Culture-supernatant proteins of sucrose-grown versus glucose-grown Zymomonas mobilis expressing a Caulobacter β-glucosidase

Zymomonas mobilis secretes sucrases to split sucrose outside the cell. In this study, pre-growth on sucrose also let a ZM4 strain expressing a Caulobacter crescentus GH3 β-glucosidase grow directly on cellobiose. Cell-free culture medium from sucrose-grown cultures was compared with that from glucose-grown cultures of the same strain.

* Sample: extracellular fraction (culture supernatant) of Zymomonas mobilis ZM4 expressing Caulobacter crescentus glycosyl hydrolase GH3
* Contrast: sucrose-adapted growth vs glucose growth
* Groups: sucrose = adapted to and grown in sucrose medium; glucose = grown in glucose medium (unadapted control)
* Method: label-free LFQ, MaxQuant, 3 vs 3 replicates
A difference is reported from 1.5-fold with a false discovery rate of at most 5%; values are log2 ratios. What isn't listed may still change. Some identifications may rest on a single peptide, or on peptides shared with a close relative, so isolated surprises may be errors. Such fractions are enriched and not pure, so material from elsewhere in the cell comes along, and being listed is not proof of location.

Of 1098 proteins tested, 232 were higher and 186 lower in “sucrose” than in “glucose”.

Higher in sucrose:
Gene or accession	Description	Log2 ratio	Same direction in	q
ZMOp36x012		+4.9	3/3	2e-09
ZMO0393	Uncharacterized protein	+4.8	3/3	3e-09
ZMO0394	Uncharacterized protein	+4.7	3/3	2e-09
ZMOp36x043		+4.6	3/3	6e-09
ZMOp36x006		+4.5	3/3	1e-07
ZMOp36x011		+4.3	3/3	3e-09
ZMO0932	Secretion activator protein	+4.2	3/3	1e-08
ZMO0934	Uncharacterized protein	+4.2	3/3	4e-06
ZMO0380	Portal protein	+4.0	3/3	2e-09
ZMO2001	Uncharacterized protein	+4.0	3/3	2e-07
ZMO0389	Constituent protein	+3.9	3/3	4e-09
ZMO0399	Peptidase S74 domain-containing protein	+3.9	3/3	2e-09
ZMOp36x044		+3.9	3/3	2e-08
ZMO0930	DUF2570 domain-containing protein	+3.8	3/3	4e-07
ZMO0391	Uncharacterized protein	+3.8	3/3	3e-05
ZMO0381	Uncharacterized protein	+3.8	3/3	0.0001
ZMO0383	Uncharacterized protein	+3.8	3/3	3e-09
ZMO0400	Uncharacterized protein	+3.8	3/3	3e-09
sacC	Extracellular sucrase	+3.7	3/3	1e-08
ZMO0395	Uncharacterized protein	+3.7	3/3	3e-09
ZMO0398	Uncharacterized protein	+3.6	3/3	5e-08
ZMO0388	Uncharacterized protein	+3.5	3/3	6e-06
ZMO0390	Uncharacterized protein	+3.4	3/3	2e-06
ZMO0397	Uncharacterized protein	+3.1	3/3	6e-08
ZMO0929	Uncharacterized protein	+3.1	3/3	0.0007
ZMO0387	Phage major head protein	+2.9	3/3	1e-08
ZMO1787	Uncharacterized protein	+2.9	3/3	6e-06
ZMO1344	Aldo/keto reductase	+2.8	3/3	1e-08
ZMO1754	Aldehyde Dehydrogenase	+2.6	3/3	2e-08
ZMO1989	Methylated-DNA/protein-cysteine methyltransferase	+2.6	3/3	5e-07
ZMO1859	Carbohydrate-selective porin OprB	+2.5	3/3	4e-05
ZMOp36x008		+2.3	3/3	0.002
ZMOp33x029		+2.3	3/3	3e-06
trpC	Indole-3-glycerol phosphate synthase	+2.2	3/3	4e-07
sacB	Levansucrase	+2.2	3/3	1e-07
aroK	Shikimate kinase	+2.1	3/3	7e-06
ZMOp33x004		+1.9	3/3	3e-05
ZMO1268	DNA-binding MarR family transcriptional regulator	+1.8	3/3	0.0005
ZMO0916	Heavy metal transport/detoxification protein	+1.8	3/3	2e-05
ZMOp36x013		+1.7	3/3	9e-05
ZMO1576	Short-chain dehydrogenase/reductase SDR	+1.7	3/3	0.0004
trpF	N-(5'-phosphoribosyl)anthranilate isomerase	+1.7	3/3	1e-05
ZMO1054		+1.7	3/3	0.0005
ZMO1373	Uncharacterized protein	+1.7	3/3	8e-05
ZMO0318	Short-chain dehydrogenase/reductase SDR	+1.7	3/3	5e-07
ZMO1286	Sorbitol dehydrogenase small subunit	+1.6	3/3	7e-05
ZMO1672	Uncharacterized protein	+1.6	3/3	0.0004
ZMO0847	Carbohydrate-selective porin OprB	+1.6	3/3	4e-06
ZMO0573	Glutaredoxin, GrxB family	+1.5	2/2	0.002
ZMO1409	Inositol monophosphatase	+1.5	3/3	1e-05
ZMO1214	DEAD-box ATP-dependent RNA helicase RhpA	+1.5	3/3	9e-06
trpR	NAD(P)H dehydrogenase (quinone)	+1.5	3/3	3e-06
ZMO0801	Secretion protein HlyD family protein	+1.5	3/3	0.0002
ZMO1285	Glucose-methanol-choline oxidoreductase	+1.5	3/3	7e-06
ZMO0114	Glutamine amidotransferase of anthranilate synthase	+1.5	3/3	0.0001
ZMO0889	Aldose 1-epimerase	+1.5	3/3	2e-05
ZMO0079	Response regulator receiver protein	+1.5	3/3	4e-05
ZMO1022	Cysteine desulfurase	+1.4	3/3	3e-05
adhA	Alcohol dehydrogenase 1	+1.4	3/3	2e-06
ZMO0819	UDP-glucose 6-dehydrogenase	+1.4	3/3	1e-05
ZMO1780	Antibiotic biosynthesis monooxygenase	+1.4	3/3	7e-06
glf	Glucose facilitated diffusion protein	+1.4	3/3	2e-05
ZMO0614	Flagellar basal body rod protein FlgB	+1.4	3/3	2e-05
ZMO1095	MazG family protein	+1.3	3/3	4e-05
ZMO1490	Outer membrane protein beta-barrel domain-containing protein	+1.3	3/3	6e-05
ZMO1385	Toxic anion resistance family protein	+1.3	3/3	3e-05
ZMO1805	phosphoglycolate phosphatase	+1.3	3/3	0.0001
ZMO0038		+1.3	3/3	0.0003
ZMO1694	TonB-dependent receptor	+1.2	3/3	8e-05
ZMO1243	Uncharacterized protein ZMO1243	+1.2	2/2	0.001
ZMO0759		+1.2	3/3	0.003
aat	Leucyl/phenylalanyl-tRNA--protein transferase	+1.2	2/2	0.004
ZMO1779	Antibiotic biosynthesis monooxygenase	+1.2	3/3	5e-05
ZMO0797	Short-chain dehydrogenase/reductase SDR	+1.2	3/3	0.0001
ZMO1491	Outer membrane protein beta-barrel domain-containing protein	+1.2	3/3	4e-05
ZMO1401	Exodeoxyribonuclease III Xth	+1.2	3/3	4e-05
ZMO0621	Negative regulator of flagellin synthesis	+1.2	3/3	5e-05
ZMO0282	Efflux transporter, RND family, MFP subunit	+1.2	3/3	0.0002
ZMO0740	CsbD family protein	+1.2	3/3	5e-05
ZMO1885	NADH:flavin oxidoreductase/NADH oxidase	+1.1	3/3	2e-05
ZMO1646		+1.1	3/3	3e-05
ZMOp36x028		+1.1	3/3	3e-05
ZMO0867	Hopanoid-associated sugar epimerase	+1.1	3/3	0.0003
ZMO1569	Pyruvate formate-lyase-activating enzyme	+1.1	3/3	0.0004
ZMO1118	Glutathione S-transferase domain protein	+1.1	3/3	0.0003
ZMO1007	Uncharacterized protein	+1.1	3/3	0.002
ZMO1200	Sugar-phosphate isomerase, RpiB/LacA/LacB family	+1.1	3/3	5e-05
ZMO0626	RNA polymerase, sigma 28 subunit, FliA/WhiG	+1.1	2/2	0.001
rpmI	Large ribosomal subunit protein bL35	+1.1	3/3	5e-05
ZMO1171	beta-N-acetylhexosaminidase	+1.1	3/3	0.0006
murA	UDP-N-acetylglucosamine 1-carboxyvinyltransferase	+1.1	3/3	4e-05
ZMO0753	Glutaredoxin	+1.1	3/3	4e-05
ZMO1364	Coproporphyrinogen-III oxidase	+1.1	3/3	0.0005
ZMO0062	Aldo/keto reductase	+1.0	3/3	6e-05
ZMO0606	Flagellar protein FlgJ N-terminal domain-containing protein	+1.0	3/3	0.0005
ZMO1404	RNA polymerase, sigma-24 subunit, ECF subfamily	+1.0	3/3	0.0003
rsmA	Ribosomal RNA small subunit methyltransferase A	+1.0	3/3	0.004
ZMO0039		+1.0	3/3	0.004
flgI	Flagellar P-ring protein	+1.0	3/3	0.0006
ZMO0309	Uncharacterized oxidoreductase YghA	+1.0	3/3	0.0003
ZMO0836		+1.0	3/3	0.002
ZMOp33x002		+1.0	3/3	0.003
hisG	ATP phosphoribosyltransferase	+1.0	3/3	0.0002
ZMO1747	Methylenetetrahydrofolate reductase	+1.0	3/3	0.0004
ZMO1033	Cyclopropane-fatty-acyl-phospholipid synthase	+1.0	3/3	7e-05
ZMO0201	Glutamine amidotransferase of anthranilate synthase	+1.0	3/3	0.0001
ZMO0493	Glutamine synthetase	+1.0	3/3	4e-05
ZMO1015	ABC-type transport auxiliary lipoprotein component domain-containing protein	+0.9	3/3	0.0003
ZMO0252	Major intrinsic protein	+0.9	3/3	0.0003
ZMO1640		+0.9	3/3	8e-05
ZMO0629	Flagellin	+0.9	3/3	0.0002
ZMO0081		+0.9	3/3	0.001
rimO	Ribosomal protein uS12 methylthiotransferase RimO	+0.9	3/3	0.0003
ZMOp36x038		+0.9	2/2	0.006
ZMOp33x003		+0.9	3/3	0.0005
engB	GTP-binding protein EngB	+0.9	3/3	0.0006
uvrB	UvrABC system protein B	+0.9	3/3	0.002
ZMO0917	2-nitropropane dioxygenase, NPD	+0.9	3/3	0.0001
ZMOp33x015		+0.9	3/3	0.002
ZMO0345	Endonuclease/exonuclease/phosphatase	+0.9	2/2	0.004
ZMO1403	Peptidase M23	+0.9	3/3	0.004
ZMO0485	Acyl-CoA dehydrogenase domain protein	+0.9	3/3	0.0005
ZMO0442	HAD-superfamily hydrolase, subfamily IA, variant 3	+0.9	3/3	0.0005
pdxJ	Pyridoxine 5'-phosphate synthase	+0.9	3/3	7e-05
ZMO1184	Electron transfer flavoprotein-ubiquinone oxidoreductase	+0.9	3/3	7e-05
ZMO0821	Pyridoxal-5'-phosphate-dependent protein beta subunit	+0.9	3/3	0.0002
ZMO1039	Ribonucleoside-diphosphate reductase	+0.9	3/3	0.0002
ZMO0285	RND efflux system, outer membrane lipoprotein, NodT family	+0.9	2/2	0.003
ZMO1489	3-deoxy-D-manno-octulosonate cytidylyltransferase	+0.9	3/3	0.0001
ZMO0115	Probable branched-chain-amino-acid aminotransferase	+0.9	3/3	0.0003
ZMO0161	MotA/TolQ/ExbB proton channel	+0.9	3/3	0.009
ZMO1480	Electron transfer flavoprotein subunit beta	+0.9	3/3	0.0001
ZMO1009	SapC family protein	+0.9	3/3	0.0002
tatA	Sec-independent protein translocase protein TatA	+0.9	3/3	0.0009
ZMO0613	Flagellar basal-body rod protein FlgC	+0.8	3/3	0.0004
ZMO0092	Uncharacterized protein	+0.8	3/3	0.002
ZMO0113	aminodeoxychorismate synthase	+0.8	3/3	0.002
ZMO1895	PfkB domain protein	+0.8	3/3	0.0004
ZMO0862	Nucleoid-associated protein ZMO0862	+0.8	3/3	0.0004
ZMO0441	ATP12 ATPase	+0.8	3/3	0.0008
ZMO1861	2-nitropropane dioxygenase NPD	+0.8	3/3	0.0009
ZMO1561	Short-chain dehydrogenase/reductase SDR	+0.8	3/3	0.002
ZMO1353	UPF0303 protein ZMO1353	+0.8	3/3	0.0007
miaB	tRNA-2-methylthio-N(6)-dimethylallyladenosine synthase	+0.8	3/3	0.009
ZMO1124	Two component, sigma54 specific, transcriptional regulator, Fis family	+0.8	3/3	0.001
ZMO1305	BMFP domain-containing protein YqiC	+0.8	3/3	0.008
leuC	3-isopropylmalate dehydratase large subunit	+0.8	3/3	0.0005
ispH	4-hydroxy-3-methylbut-2-enyl diphosphate reductase	+0.8	3/3	0.0002
ZMO2014	Uncharacterized protein	+0.8	3/3	0.002
ZMO0332		+0.8	3/3	0.0004
ZMO1444		+0.8	3/3	0.0003
ZMO1021	Alpha/beta fold family hydrolase-like protein	+0.8	3/3	0.05
ZMO1386	5-bromo-4-chloroindolyl phosphate hydrolysis protein	+0.8	3/3	0.002
ZMO0844	Sporulation domain protein	+0.8	3/3	0.0004
ZMO1769	Lipoprotein	+0.8	3/3	0.007
rsmG	Ribosomal RNA small subunit methyltransferase G	+0.8	3/3	0.002
ZMO0952		+0.8	3/3	0.005
ZMO0674	Cupin domain-containing protein	+0.8	3/3	0.01
ZMO0840	Sporulation domain protein	+0.8	3/3	0.0004
thyA	Thymidylate synthase	+0.8	3/3	0.008
ispE	4-diphosphocytidyl-2-C-methyl-D-erythritol kinase	+0.8	3/3	0.001
fhs	Formate--tetrahydrofolate ligase	+0.8	3/3	0.0002
ZMO0347		+0.8	3/3	0.004
ZMOp32x021		+0.8	3/3	0.005
ZMO0075	PhoH-like protein	+0.8	3/3	0.0005
ZMO0976	Mutant aldo/keto reductase	+0.8	3/3	0.0001
ZMO0627	Uncharacterized protein	+0.8	3/3	0.0003
ZMO1203		+0.8	3/3	0.004
lipA	Lipoyl synthase	+0.7	3/3	0.009
ZMOp32x023		+0.7	3/3	0.001
ZMO0951	coproporphyrinogen oxidase	+0.7	2/2	0.01
ZMO1470	Transglycosylase domain protein	+0.7	3/3	0.001
ZMO0644	Flagellar motor switch protein FliN	+0.7	3/3	0.003
ZMO1396	Uncharacterized protein	+0.7	3/3	0.007
ZMOp39x009		+0.7	3/3	0.008
ZMO0776	Methyltransferase type 12	+0.7	3/3	0.002
ZMO2012	Carrier domain-containing protein	+0.7	3/3	0.001
smpB	SsrA-binding protein	+0.7	3/3	0.0007
ZMOp32x009		+0.7	3/3	0.007
ZMO1158	Aspartate racemase	+0.7	3/3	0.003
ZMO0140	protein-tyrosine-phosphatase	+0.7	3/3	0.0007
recA	Protein RecA	+0.7	3/3	0.002
ZMO0474		+0.7	3/3	0.002
truB	tRNA pseudouridine synthase B	+0.7	2/2	0.005
ZMO1506	Uncharacterized protein	+0.7	3/3	0.008
ZMO1017	ABC transporter related protein	+0.7	2/2	0.01
ihfA	Integration host factor subunit alpha	+0.7	3/3	0.001
ZMO0486	FAS1-like dehydratase domain-containing protein	+0.7	3/3	0.0007
ZMO0989	Heat shock protein Hsp20	+0.7	3/3	0.0003
ZMO0837		+0.7	3/3	0.002
infC	Translation initiation factor IF-3	+0.7	3/3	0.0003
glyQ	Glycine--tRNA ligase alpha subunit	+0.7	3/3	0.0007
mnmA	tRNA-specific 2-thiouridylase MnmA	+0.7	3/3	0.002
ZMO2015	ComF family protein	+0.7	3/3	0.0008
secB	Protein-export protein SecB	+0.7	3/3	0.004
hcp	Hydroxylamine reductase	+0.7	3/3	0.002
ZMO1300	Uncharacterized protein	+0.7	3/3	0.001
ZMO1117	Glutamate synthase [NADPH] large chain	+0.7	3/3	0.0004
ZMO0605	Flagellar hook-associated protein 1	+0.7	3/3	0.002
ZMO0037	PTS IIA-like nitrogen-regulatory protein PtsN	+0.7	3/3	0.02
ZMO0708		+0.6	3/3	0.002
ZMO1405	Response regulator receiver protein	+0.6	3/3	0.001
ZMO1525	RND efflux system, outer membrane lipoprotein, NodT family	+0.6	3/3	0.005
ZMO1090		+0.6	3/3	0.002
rlmE	Ribosomal RNA large subunit methyltransferase E	+0.6	2/2	0.03
ZMO1750	Proteinase inhibitor I42 chagasin domain-containing protein	+0.6	3/3	0.004
ZMO0604	Flagellin domain protein	+0.6	3/3	0.002
anmK	Anhydro-N-acetylmuramic acid kinase	+0.6	3/3	0.01
ZMO0639	Uncharacterized protein	+0.6	3/3	0.005
ZMO1063	Phage shock protein A, PspA	+0.6	3/3	0.004
ZMO1318	Thymidylate kinase	+0.6	3/3	0.005
ZMO0090	Short-chain dehydrogenase/reductase SDR	+0.6	3/3	0.004
ZMO0478	Two component transcriptional regulator, winged helix family	+0.6	3/3	0.007
proA	Gamma-glutamyl phosphate reductase	+0.6	3/3	0.003
ZMO0704	AMP-dependent synthetase and ligase	+0.6	3/3	0.001
dapA	4-hydroxy-tetrahydrodipicolinate synthase	+0.6	3/3	0.0006
ZMO1924		+0.6	3/3	0.005
ZMO1723	Purine nucleoside phosphorylase	+0.6	3/3	0.005
ZMO1067	Fe-S metabolism associated SufE	+0.6	3/3	0.003
ZMO0166		+0.6	3/3	0.003
ZMO1549	BolA family protein	+0.6	3/3	0.04
fusA	Elongation factor G	+0.6	3/3	0.001
ZMO0798	RND efflux system, outer membrane lipoprotein, NodT family	+0.6	3/3	0.003
mnmG	tRNA uridine 5-carboxymethylaminomethyl modification enzyme MnmG	+0.6	3/3	0.003
ZMO0780	RND efflux system, outer membrane lipoprotein, NodT family	+0.6	3/3	0.003

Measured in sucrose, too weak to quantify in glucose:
Id	Name	Replicates detected
ZMO0392	Uncharacterized protein	3/3
ZMO0378	Uncharacterized protein	3/3
ZMOp36x034		3/3
ZMOp36x017		3/3
ZMOp36x004		3/3
ZMOp36x010		3/3
ZMOp36x016		3/3

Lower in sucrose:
Id	Name	Log2 ratio	Same direction in	q
ZMO0961	Cytochrome c class I	-3.0	3/3	0.003
ZMOp36x09x004		-2.8	3/3	0.0003
ZMOp36x018		-2.2	3/3	8e-07
aroC	Chorismate synthase	-2.2	3/3	0.0004
ZMOp32x026		-2.1	3/3	2e-05
ZMO1788	Uncharacterized protein	-1.9	3/3	0.0006
ZMO0564	Polyprenyl synthetase	-1.9	3/3	2e-05
ZMO1728	Uncharacterized protein	-1.9	3/3	0.0003
ZMO1466	Alpha/beta hydrolase fold protein	-1.8	3/3	0.0005
ZMO1976	Secreted protein	-1.8	3/3	0.0001
ZMO0793	Uncharacterized protein	-1.8	3/3	0.0003
ZMO1087	Lytic murein transglycosylase	-1.7	3/3	0.0001
ZMO0445	SGNH hydrolase-type esterase domain-containing protein	-1.6	3/3	0.0003
ZMO0636	Flagellar assembly protein FliH	-1.6	3/3	0.0002
ZMO1086	Glucanase	-1.6	3/3	2e-05
ZMO0192	Peptidase M48 Ste24p	-1.6	3/3	3e-05
ZMO0642	Flagellar protein FliL	-1.6	2/2	0.02
ZMO0087	Uncharacterized protein	-1.6	3/3	3e-05
ZMO1963	Citrate synthase	-1.5	3/3	4e-06
ZMO1251	DUF3617 family protein	-1.5	3/3	4e-05
ZMO0746	SH3-like domain-containing protein	-1.5	3/3	7e-05
ZMO1043	LemA family protein	-1.5	3/3	0.0001
ZMO0686	Signal transduction protein	-1.4	3/3	0.0004
ZMO1056	Polynucleotide adenylyltransferase region	-1.4	3/3	3e-05
ZMO1451	Purine nucleoside permease	-1.4	3/3	0.0001
ZMO0264	Aspartyl protease	-1.3	3/3	7e-05
ZMO0188	TonB-dependent siderophore receptor	-1.3	3/3	0.006
gfo	Glucose--fructose oxidoreductase	-1.3	3/3	4e-05
ZMO0026	Sel1 domain protein repeat-containing protein	-1.3	2/2	0.0004
ZMO1568	TonB-dependent receptor	-1.3	3/3	0.0008
argB	Acetylglutamate kinase	-1.3	3/3	3e-05
xseA	Exodeoxyribonuclease 7 large subunit	-1.3	2/2	0.001
ZMO1604	Phosphodiesterase I	-1.3	3/3	8e-05
ZMO1294	Sugar isomerase (SIS)	-1.3	3/3	0.0001
ZMO0265	Uncharacterized protein	-1.3	3/3	0.0001
ZMO0970	Purine nucleoside permease	-1.3	3/3	8e-05
ZMO1969	Sel1 domain protein repeat-containing protein	-1.2	3/3	3e-05
argH	Argininosuccinate lyase	-1.2	3/3	3e-05
ZMO1701	Outer membrane lipoprotein carrier protein LolA	-1.2	3/3	0.0005
ZMO0668	ATP synthase F(0) sector subunit c	-1.2	3/3	0.004
ZMO1548	Squalene-hopene cyclase	-1.2	3/3	0.0009
ZMO1068	Preprotein translocase subunit SecD	-1.2	3/3	5e-05
ZMO1291	Peptidase S10 serine carboxypeptidase	-1.2	3/3	0.0001
ZMO1410	Bacterioferritin	-1.2	3/3	1e-05
ZMO0794	Prolyl oligopeptidase	-1.2	3/3	0.0004
ZMO1712	Peptidyl-prolyl cis-trans isomerase	-1.2	3/3	0.0003
ZMO1718	Uncharacterized protein	-1.2	3/3	0.0004
ZMO1612	Toluene tolerance family protein	-1.2	3/3	0.0003
ZMO0267	Aspartyl protease	-1.1	3/3	7e-05
ZMO1710	Signal peptidase I	-1.1	3/3	0.0003
ZMO0855	Polyprenyl synthetase	-1.1	3/3	2e-05
ZMO1312	Parvulin-like PPIase	-1.1	3/3	0.0002
ZMO0853	Peptidyl-prolyl cis-trans isomerase	-1.1	3/3	7e-05
ZMO0137	Sel1 domain protein repeat-containing protein	-1.1	3/3	0.0003
proS	Proline--tRNA ligase	-1.1	3/3	4e-05
ZMO1070		-1.1	3/3	7e-05
ZMO1698		-1.1	3/3	0.0003
ZMO1408	Peptidase S9B dipeptidylpeptidase IV domain protein	-1.1	3/3	6e-05
ZMO1901	Inner membrane protein	-1.1	3/3	0.0001
ZMO1967	beta-lactamase	-1.1	3/3	0.0007
ZMO1109	Tetratricopeptide repeat protein	-1.1	3/3	0.0004
ZMO1254	Redoxin domain protein	-1.1	2/2	0.004
ZMO0602	OmpA/MotB domain protein	-1.0	3/3	0.0001
ZMO0263	Aspartyl protease	-1.0	3/3	0.001
ZMO0227		-1.0	3/3	0.001
phoD	Alkaline phosphatase PhoD	-1.0	3/3	0.0003
rpsQ	Small ribosomal subunit protein uS17	-1.0	3/3	4e-05
ZMO1934	N-6 DNA methylase	-1.0	3/3	0.0005
ZMO1586	Bacterioferritin	-1.0	3/3	5e-05
ZMO0655	adenosine deaminase	-1.0	3/3	0.0005
ZMO0276	OstA family protein	-1.0	3/3	0.0001
ZMO1667	Carboxyl-terminal protease	-1.0	3/3	0.0002
valS	Valine--tRNA ligase	-1.0	3/3	0.0002
ZMO1299	Capsular polysaccharide biosynthesis protein	-1.0	3/3	8e-05
ZMO1763	Uncharacterized protein	-1.0	3/3	0.0005
ZMO0187	Phospho-2-dehydro-3-deoxyheptonate aldolase	-1.0	3/3	4e-05
ZMO1136	Cytochrome-c peroxidase	-1.0	3/3	0.0006
ZMO0656	Phosphoribosyltransferase	-1.0	3/3	0.0001
ZMO1271	uroporphyrinogen-III C-methyltransferase	-1.0	3/3	0.0003
argG	Argininosuccinate synthase	-1.0	3/3	0.0005
ZMO1167	Peptidase S15	-0.9	3/3	0.0006
phoC	Acid phosphatase	-0.9	3/3	0.0006
ZMO1089	serine-type D-Ala-D-Ala carboxypeptidase	-0.9	3/3	0.0003
ZMO0509	Uncharacterized protein	-0.9	3/3	0.0003
ZMO0709		-0.9	3/3	0.0001
ZMO0256		-0.9	3/3	8e-05
ileS	Isoleucine--tRNA ligase	-0.9	3/3	0.0002
ZMO1345	Aminopeptidase N	-0.9	3/3	0.0004
ZMO0781	Transcriptional regulator, LysR family	-0.9	3/3	0.002
purL	Phosphoribosylformylglycinamidine synthase subunit PurL	-0.9	3/3	0.0002
ZMO1927	Signal peptide peptidase SppA, 67K type	-0.9	3/3	0.0007
ZMO1183	TPR repeat-containing protein	-0.9	3/3	0.0004
ZMO1370	N-carbamoylputrescine amidase	-0.9	3/3	0.005
ZMO1309		-0.9	3/3	0.0001
ZMO1903	Hydroxymethylbilane synthase	-0.9	2/2	0.009
ZMO1096		-0.9	3/3	0.006
ZMO0131	Metallophosphoesterase	-0.9	3/3	0.0006
ZMO0329	Inositol-1-monophosphatase	-0.9	3/3	0.0001
pdxA	4-hydroxythreonine-4-phosphate dehydrogenase	-0.9	3/3	0.0001
ZMO0435	17 kDa surface antigen	-0.9	3/3	9e-05
ZMO1388	Glutathione hydrolase proenzyme	-0.9	3/3	0.0007
ZMO1869	Ribonuclease I-like protein	-0.9	3/3	0.001
ZMO0763	Tetratricopeptide domain protein	-0.9	3/3	0.0002
ZMO0426	SufBD protein	-0.9	3/3	0.0007
leuS	Leucine--tRNA ligase	-0.9	3/3	0.0001
ZMO0756	TPR repeat-containing protein	-0.8	3/3	0.0002
ZMO0637	Flagellum-specific ATP synthase	-0.8	3/3	0.003
ZMO0558	Glucose sorbosone dehydrogenase	-0.8	3/3	0.0008
ZMO0876	Hopanoid biosynthesis associated membrane protein HpnM	-0.8	3/3	0.0007
ZMO0803	Sporulation domain protein	-0.8	3/3	0.0007
gatB	Aspartyl/glutamyl-tRNA(Asn/Gln) amidotransferase subunit B	-0.8	3/3	0.0003
clpX	ATP-dependent Clp protease ATP-binding subunit ClpX	-0.8	3/3	0.0002
ZMO0035	Ankyrin	-0.8	3/3	0.0008
ZMO1277		-0.8	3/3	0.0004
dapE	Succinyl-diaminopimelate desuccinylase	-0.8	3/3	0.0003
aroB	3-dehydroquinate synthase	-0.8	3/3	0.0004
ZMO0423	FeS assembly protein SufB	-0.8	3/3	0.0004
ZMO0128	TonB-dependent receptor	-0.8	3/3	0.0005
ZMO1248	DUF3617 family protein	-0.8	3/3	0.005
ZMO1686	tRNA synthetase class II (G H P and S)	-0.8	3/3	0.0002
serS	Serine--tRNA ligase	-0.8	3/3	0.0002
ZMO1273	Amidohydrolase 3	-0.8	3/3	0.0004
ZMO1800	Phenazine biosynthesis protein PhzF family	-0.8	3/3	0.001
ZMO0342	Aminotransferase	-0.8	3/3	0.0003
ZMO0912	DUF885 domain-containing protein	-0.8	3/3	0.003
ZMO0570		-0.8	3/3	0.0005
ZMO0921	Uncharacterized protein	-0.8	3/3	0.002
ZMO0555	YlxR domain-containing protein	-0.8	3/3	0.0007
glmS	Glutamine--fructose-6-phosphate aminotransferase [isomerizing]	-0.8	3/3	0.0007
ZMO1351	Carboxymethylenebutenolidase	-0.8	3/3	0.001
ZMO1270	8-amino-7-oxononanoate synthase	-0.8	3/3	0.0005
atpD	ATP synthase subunit beta	-0.8	3/3	0.0002
ZMO0361	Transporter	-0.8	3/3	0.02
pyrB	Aspartate carbamoyltransferase catalytic subunit	-0.8	3/3	0.0008
ZMO0743		-0.7	3/3	0.0005
ZMO0425	FeS assembly ATPase SufC	-0.7	3/3	0.002
tyrS	Tyrosine--tRNA ligase	-0.7	3/3	0.0006
gatA	Glutamyl-tRNA(Gln) amidotransferase subunit A	-0.7	3/3	0.0004
ZMO0189	L-serine dehydratase	-0.7	2/2	0.05
greA	Transcription elongation factor GreA	-0.7	3/3	0.0007
trmFO	Methylenetetrahydrofolate--tRNA-(uracil-5-)-methyltransferase TrmFO	-0.7	3/3	0.0005
ZMO2017	Capsule biosynthesis phosphatase	-0.7	3/3	0.0008
rpsR	Small ribosomal subunit protein bS18	-0.7	3/3	0.01
ZMO0863		-0.7	3/3	0.007
ZMO1019	Deoxyhypusine synthase-like protein	-0.7	3/3	0.0006
glmM	Phosphoglucosamine mutase	-0.7	3/3	0.002
ZMO1347	Aromatic amino acid beta-eliminating lyase/threonine aldolase	-0.7	3/3	0.0004
rimM	Ribosome maturation factor RimM	-0.7	3/3	0.005
guaA	GMP synthase [glutamine-hydrolyzing]	-0.7	3/3	0.0009
ZMO1439	Nitrilase/cyanide hydratase and apolipoprotein N-acyltransferase	-0.7	2/2	0.01
ZMO1229		-0.7	3/3	0.002
ZMO0886	DUF192 domain-containing protein	-0.7	3/3	0.002
ZMO0899		-0.7	3/3	0.001
ZMO1235	Ferric uptake regulator, Fur family	-0.7	3/3	0.008
ZMO1519		-0.7	3/3	0.0004
ZMO0190	Transcriptional regulator, RpiR family	-0.7	2/2	0.03
tuf	Elongation factor Tu	-0.7	3/3	0.0006
ZMO0247	Heat shock protein HslVU, ATPase subunit HslU	-0.7	3/3	0.0003
ZMO1685	D-3-phosphoglycerate dehydrogenase	-0.7	3/3	0.002
ZMO1655	Antioxidant, AhpC/TSA family protein	-0.7	3/3	0.007
rimP	Ribosome maturation factor RimP	-0.7	3/3	0.003
ZMO0112	PepSY domain-containing protein	-0.6	3/3	0.005
ZMO0687	Thiamine pyrophosphate protein TPP binding domain protein	-0.6	3/3	0.002
atpA	ATP synthase subunit alpha	-0.6	3/3	0.002
ZMO0234	Probable periplasmic serine endoprotease DegP-like	-0.6	3/3	0.0003
ZMO0499	Penicillin-binding protein, 1A family	-0.6	3/3	0.008
ZMO0268	Uncharacterized protein	-0.6	3/3	0.005
ZMO1319	Tetratricopeptide repeat protein	-0.6	3/3	0.0009
ZMO1180		-0.6	3/3	0.001
ZMO1764	ErfK/YbiS/YcfS/YnhG family protein	-0.6	3/3	0.003
ZMO0974	Hopanoid biosynthesis associated protein HpnK	-0.6	3/3	0.0007
ZMO0843		-0.6	3/3	0.004
ZMO0994	Late embryogenesis abundant protein	-0.6	3/3	0.02
ZMO1771	Iron-containing alcohol dehydrogenase	-0.6	3/3	0.002
ZMOp39x018		-0.6	3/3	0.004
ZMO0827		-0.6	3/3	0.04
topA	DNA topoisomerase 1	-0.6	3/3	0.0007
lysA	Diaminopimelate decarboxylase	-0.6	3/3	0.004
gltX2	Glutamate--tRNA ligase 2	-0.6	3/3	0.001
ZMO1933	Type I restriction modification DNA specificity domain-containing protein	-0.6	3/3	0.004
proB	Glutamate 5-kinase	-0.6	3/3	0.006
ZMO1434	LPS-assembly lipoprotein	-0.6	3/3	0.004
ZMO1496		-0.6	3/3	0.001
rplK	Large ribosomal subunit protein uL11	-0.6	3/3	0.0006

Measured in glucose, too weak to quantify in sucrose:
Gene	Protein	Replicates detected
ZMO0031	TonB-dependent receptor	3/3
ZMO1748	Transcriptional regulator, ArsR family	3/3

Among the largest increases are proteins from the ZMO0378–ZMO0400 prophage-like region, such as the portal protein and the phage major head protein, along with a secretion activator protein (ZMO0932) and many proteins encoded on the native plasmid pZM36. This may reflect prophage induction and release of phage-like particles on sucrose, which the study did not test. The extracellular sucrase rises about 13-fold, while a class I cytochrome c and two flagellar proteins decrease.